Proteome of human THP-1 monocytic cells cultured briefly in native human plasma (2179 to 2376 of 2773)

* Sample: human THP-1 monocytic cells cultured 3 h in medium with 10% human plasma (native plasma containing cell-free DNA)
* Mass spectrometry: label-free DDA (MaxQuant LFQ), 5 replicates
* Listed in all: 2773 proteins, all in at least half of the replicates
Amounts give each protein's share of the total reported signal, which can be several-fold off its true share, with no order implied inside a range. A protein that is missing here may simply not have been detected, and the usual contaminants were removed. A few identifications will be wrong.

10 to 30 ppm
AAR2 (Protein AAR2 homolog) [Q9Y312]; ABI1 (Abl interactor 1) [Q8IZP0]; ACOT1/ACOT2 (Acyl-coenzyme A thioesterase 1) [Q86TX2]; ADD2 (Beta-adducin) [P35612]; ADGRE5 (Adhesion G protein-coupled receptor E5) [P48960]; ADISSP (Adipose-secreted signaling protein) [Q9GZN8]; ADPRS (ADP-ribosylhydrolase ARH3) [Q9NX46]; AK3 (GTP:AMP phosphotransferase AK3, mitochondrial) [Q9UIJ7]; ALDH1B1 (Aldehyde dehydrogenase X, mitochondrial) [P30837]; ALG1 (Chitobiosyldiphosphodolichol beta-mannosyltransferase) [Q9BT22]; APLP2 (Amyloid beta precursor like protein 2) [Q06481]; ARHGAP4 (Rho GTPase-activating protein 4) [P98171]; ARID3A (AT-rich interactive domain-containing protein 3A) [Q99856]; ARPC5L (Actin-related protein 2/3 complex subunit 5-like protein) [Q9BPX5]; ATL2 (Atlastin-2) [Q8NHH9]; ATPAF1 (ATP synthase mitochondrial F1 complex assembly factor 1) [Q5TC12]; BCAP31 (B-cell receptor-associated protein 31) [P51572]; BRD1 (Bromodomain-containing protein 1) [O95696]; BRD2 (Bromodomain-containing protein 2) [P25440]; BROX (BRO1 domain-containing protein BROX) [Q5VW32]; C1orf52 (UPF0690 protein C1orf52) [Q8N6N3]; C4BPA (C4b-binding protein alpha chain) [P04003]; CARD9 (Caspase recruitment domain-containing protein 9) [Q9H257]; CASP8 (Caspase-8) [Q14790]; CD2BP2 (CD2 antigen cytoplasmic tail-binding protein 2) [O95400]; CDC27 (Cell division cycle protein 27 homolog) [P30260].
CDKN2AIP (CDKN2A-interacting protein) [Q9NXV6]; CDS2 (Phosphatidate cytidylyltransferase 2) [O95674]; CELF1 (CUGBP Elav-like family member 1) [Q92879]; CEP43 (Centrosomal protein 43) [O95684]; CGAS (Cyclic GMP-AMP synthase) [Q8N884]; CHAF1A (Chromatin assembly factor 1 subunit A) [Q13111]; CHURC1 (Protein Churchill) [Q8WUH1]; CLASP1 (CLIP-associating protein 1) [Q7Z460]; CLCN7 (H(+)/Cl(-) exchange transporter 7) [P51798]; CNOT7 (CCR4-NOT transcription complex subunit 7) [Q9UIV1]; COPS8 (COP9 signalosome complex subunit 8) [Q99627]; COX5B (Cytochrome c oxidase subunit 5B, mitochondrial) [P10606]; COX6B1 (Cytochrome c oxidase subunit 6B1) [P14854]; CPNE2 (Copine-2) [Q96FN4]; CPOX (Oxygen-dependent coproporphyrinogen-III oxidase, mitochondrial) [P36551]; CPPED1 (Serine/threonine-protein phosphatase CPPED1) [Q9BRF8]; CPSF4 (Cleavage and polyadenylation specificity factor subunit 4) [O95639]; CRYBG1 (Beta/gamma crystallin domain-containing protein 1) [Q9Y4K1]; CSNK1A1 (Casein kinase I isoform alpha) [P48729]; DBI (Acyl-CoA-binding protein) [P07108]; DDAH1 (N(G),N(G)-dimethylarginine dimethylaminohydrolase 1) [O94760]; DEF6 (Differentially expressed in FDCP 6 homolog) [Q9H4E7]; DENND3 (DENN domain-containing protein 3) [A2RUS2]; DFFA (DNA fragmentation factor subunit alpha) [O00273]; DHRS7 (Dehydrogenase/reductase SDR family member 7) [Q9Y394]; DNAAF5 (Dynein axonemal assembly factor 5) [Q86Y56].
DNAJA4 (DnaJ homolog subfamily A member 4) [Q8WW22]; DPP9 (Dipeptidyl peptidase 9) [Q86TI2]; DRG2 (Developmentally-regulated GTP-binding protein 2) [P55039]; EED (Polycomb protein EED) [O75530]; ENOSF1 (Mitochondrial enolase superfamily member 1) [Q7L5Y1]; ERCC3 (General transcription and DNA repair factor IIH helicase/translocase subunit XPB) [P19447]; EXOC4 (Exocyst complex component 4) [Q96A65]; FASTKD2 (FAST kinase domain-containing protein 2, mitochondrial) [Q9NYY8]; FKBP2 (Peptidyl-prolyl cis-trans isomerase FKBP2) [P26885]; FOXRED1 (FAD-dependent oxidoreductase domain-containing protein 1) [Q96CU9]; GCA (Grancalcin) [P28676]; GCLM (Glutamate--cysteine ligase regulatory subunit) [P48507]; GLMN (Glomulin) [Q92990]; GOPC (Golgi-associated PDZ and coiled-coil motif-containing protein) [Q9HD26]; GPBP1 (Vasculin) [Q86WP2]; GPS1 (COP9 signalosome complex subunit 1) [Q13098]; GSK3B (Glycogen synthase kinase-3 beta) [P49841]; GSTK1 (Glutathione S-transferase kappa 1) [Q9Y2Q3]; GTF2E1 (General transcription factor IIE subunit 1) [P29083]; H6PD (GDH/6PGL endoplasmic bifunctional protein) [O95479]; HEATR3 (HEAT repeat-containing protein 3) [Q7Z4Q2]; HELLS (Lymphoid-specific helicase) [Q9NRZ9]; HIBCH (3-hydroxyisobutyryl-CoA hydrolase, mitochondrial) [Q6NVY1]; HINT1 (Adenosine 5'-monophosphoramidase HINT1) [P49773]; HPCAL1/HPCA (Hippocalcin-like protein 1) [P37235]; IDH3G (Isocitrate dehydrogenase [NAD] subunit gamma, mitochondrial) [P51553].
INSR (Insulin receptor) [P06213]; INTS11 (Integrator complex subunit 11) [Q5TA45]; INTS9 (Integrator complex subunit 9) [Q9NV88]; ISOC2 (Isochorismatase domain-containing protein 2) [Q96AB3]; ISY1 (Pre-mRNA-splicing factor ISY1 homolog) [Q9ULR0]; KYNU (Kynureninase) [Q16719]; LAMTOR2 (Ragulator complex protein LAMTOR2) [Q9Y2Q5]; LANCL2 (LanC-like protein 2) [Q9NS86]; LMAN2L (VIP36-like protein) [Q9H0V9]; LSG1 (Large subunit GTPase 1 homolog) [Q9H089]; LTV1 (Protein LTV1 homolog) [Q96GA3]; LUC7L (Putative RNA-binding protein Luc7-like 1) [Q9NQ29]; MACF1 (Microtubule-actin cross-linking factor 1, isoforms 1/2/3/4/5) [Q9UPN3]; MAP1S (Microtubule-associated protein 1S) [Q66K74]; MEF2D (Myocyte-specific enhancer factor 2D) [Q14814]; MICOS13 (MICOS complex subunit MIC13) [Q5XKP0]; MIER1 (Mesoderm induction early response protein 1) [Q8N108]; MPHOSPH8 (M-phase phosphoprotein 8) [Q99549]; MRPL40 (Large ribosomal subunit protein mL40) [Q9NQ50]; MRPL48 (Large ribosomal subunit protein mL48) [Q96GC5]; MRPS27 (Small ribosomal subunit protein mS27) [Q92552]; MTF2 (Metal-response element-binding transcription factor 2) [Q9Y483]; MYO1C (Unconventional myosin-Ic) [O00159]; NAXE (NAD(P)H-hydrate epimerase) [Q8NCW5]; NCBP3 (Nuclear cap-binding protein subunit 3) [Q53F19]; NCF4 (Neutrophil cytosol factor 4) [Q15080].
NDUFB3 (NADH dehydrogenase [ubiquinone] 1 beta subcomplex subunit 3) [O43676]; NDUFS5 (NADH dehydrogenase [ubiquinone] iron-sulfur protein 5) [O43920]; NECTIN2 (Nectin-2) [Q92692]; NFATC2 (Nuclear factor of activated T-cells, cytoplasmic 2) [Q13469]; NFS1 (Cysteine desulfurase) [Q9Y697]; NGLY1 (Peptide-N(4)-(N-acetyl-beta-glucosaminyl)asparagine amidase) [Q96IV0]; NHP2 (H/ACA ribonucleoprotein complex subunit 2) [Q9NX24]; NOC4L (Nucleolar complex protein 4 homolog) [Q9BVI4]; NOM1 (Nucleolar MIF4G domain-containing protein 1) [Q5C9Z4]; NUP188 (Nucleoporin NUP188) [Q5SRE5]; NVL (Nuclear valosin-containing protein-like) [O15381]; ORC3 (Origin recognition complex subunit 3) [Q9UBD5]; OSTF1 (Osteoclast-stimulating factor 1) [Q92882]; PAFAH1B3 (Platelet-activating factor acetylhydrolase IB subunit alpha1) [Q15102]; PAPSS1 (Bifunctional 3'-phosphoadenosine 5'-phosphosulfate synthase 1) [O43252]; PCCA (Propionyl-CoA carboxylase alpha chain, mitochondrial) [P05165]; PCID2 (PCI domain-containing protein 2) [Q5JVF3]; PCYT2 (Ethanolamine-phosphate cytidylyltransferase) [Q99447]; PDE6D (Retinal rod rhodopsin-sensitive cGMP 3',5'-cyclic phosphodiesterase subunit delta) [O43924]; PELO (Protein pelota homolog) [Q9BRX2]; PIK3C3 (Phosphatidylinositol 3-kinase catalytic subunit type 3) [Q8NEB9]; PITPNA (Phosphatidylinositol transfer protein alpha isoform) [Q00169]; PLA2G4A (Cytosolic phospholipase A2) [P47712]; PLCG1 (1-phosphatidylinositol 4,5-bisphosphate phosphodiesterase gamma-1) [P19174]; PML (Protein PML) [P29590]; POLR1B (DNA-directed RNA polymerase I subunit RPA2) [Q9H9Y6].
POP1 (Ribonucleases P/MRP protein subunit POP1) [Q99575]; PPIP5K2 (Inositol hexakisphosphate and diphosphoinositol-pentakisphosphate kinase 2) [O43314]; PRCC (Proline-rich protein PRCC) [Q92733]; PRIM1 (DNA primase small subunit) [P49642]; PSD4 (PH and SEC7 domain-containing protein 4) [Q8NDX1]; PSMF1 (Proteasome inhibitor PI31 subunit) [Q92530]; PTGR1 (Prostaglandin reductase 1) [Q14914]; PTK7 (Inactive tyrosine-protein kinase 7) [Q13308]; PTPRF (Receptor-type tyrosine-protein phosphatase F) [P10586]; PTRH2 (Peptidyl-tRNA hydrolase 2, mitochondrial) [Q9Y3E5]; PURA (Transcriptional activator protein Pur-alpha) [Q00577]; QRSL1 (Glutamyl-tRNA(Gln) amidotransferase subunit A, mitochondrial) [Q9H0R6]; RAB34 (Ras-related protein Rab-34) [Q9BZG1]; RAVER1 (Ribonucleoprotein PTB-binding 1) [Q8IY67]; RBM10 (RNA-binding protein 10) [P98175]; RBM19 (Probable RNA-binding protein 19) [Q9Y4C8]; RBM22 (Pre-mRNA-splicing factor RBM22) [Q9NW64]; RDX (Radixin) [P35241]; RELA (Transcription factor p65) [Q04206]; RHOT2 (Mitochondrial Rho GTPase 2) [Q8IXI1]; RPA2 (Replication protein A 32 kDa subunit) [P15927]; RPA3 (Replication protein A 14 kDa subunit) [P35244]; RPL35 (Large ribosomal subunit protein uL29) [P42766]; RREB1 (Ras-responsive element-binding protein 1) [Q92766]; RRP8 (Ribosomal RNA-processing protein 8) [O43159]; RSBN1 (Lysine-specific demethylase 9) [Q5VWQ0].
SDAD1 (Protein SDA1 homolog) [Q9NVU7]; SEC24A (Protein transport protein Sec24A) [O95486]; SETD1A (Histone-lysine N-methyltransferase SETD1A) [O15047]; SLC16A1 (Monocarboxylate transporter 1) [P53985]; SLIRP (SRA stem-loop-interacting RNA-binding protein, mitochondrial) [Q9GZT3]; SLK (STE20-like serine/threonine-protein kinase) [Q9H2G2]; SLTM (SAFB-like transcription modulator) [Q9NWH9]; SLU7 (Pre-mRNA-splicing factor SLU7) [O95391]; SMN1 (Survival motor neuron protein) [Q16637]; SNU13 (NHP2-like protein 1) [P55769]; STRN3 (Striatin-3) [Q13033]; STXBP3 (Syntaxin-binding protein 3) [O00186]; SURF6 (Surfeit locus protein 6) [O75683]; SUZ12 (Polycomb protein SUZ12) [Q15022]; TBC1D24 (TBC1 domain family member 24) [Q9ULP9]; TBCA (Tubulin-specific chaperone A) [O75347]; TBCC (Tubulin-specific chaperone C) [Q15814]; TFIP11 (Tuftelin-interacting protein 11) [Q9UBB9]; THBD (Thrombomodulin) [P07204]; THOC1 (THO complex subunit 1) [Q96FV9]; TIMELESS (Protein timeless homolog) [Q9UNS1]; TLE3/TLE2/TLE1/… (Transducin-like enhancer protein 3) [Q04726]; TRMT1 (tRNA (guanine(26)-N(2))-dimethyltransferase) [Q9NXH9]; TRMT10A (tRNA methyltransferase 10 homolog A) [Q8TBZ6]; TRMT112 (Multifunctional methyltransferase subunit TRM112-like protein) [Q9UI30]; TRNT1 (CCA tRNA nucleotidyltransferase 1, mitochondrial) [Q96Q11].
TST (Thiosulfate sulfurtransferase) [Q16762]; TUBGCP3 (Gamma-tubulin complex component 3) [Q96CW5]; UBE4A (Ubiquitin conjugation factor E4 A) [Q14139]; URB2 (Unhealthy ribosome biogenesis protein 2 homolog) [Q14146]; UTP14A/UTP14C (U3 small nucleolar RNA-associated protein 14 homolog A) [Q9BVJ6]; VAMP3 (Vesicle-associated membrane protein 3) [Q15836]; VAMP7 (Vesicle-associated membrane protein 7) [P51809]; VMP1 (Vacuole membrane protein 1) [Q96GC9]; WBP4 (WW domain-binding protein 4) [O75554]; WDR18 (WD repeat-containing protein 18) [Q9BV38]; WDR4 (tRNA (guanine-N(7)-)-methyltransferase non-catalytic subunit WDR4) [P57081]; WDR76 (WD repeat-containing protein 76) [Q9H967]; YARS2 (Tyrosine--tRNA ligase, mitochondrial) [Q9Y2Z4]; ZC3HAV1L (Zinc finger CCCH-type antiviral protein 1-like) [Q96H79]; ZCCHC3 (Zinc finger CCHC domain-containing protein 3) [Q9NUD5]; ZNG1A/ZNG1B/ZNG1E/… (Zinc-regulated GTPase metalloprotein activator 1A) [Q9BRT8].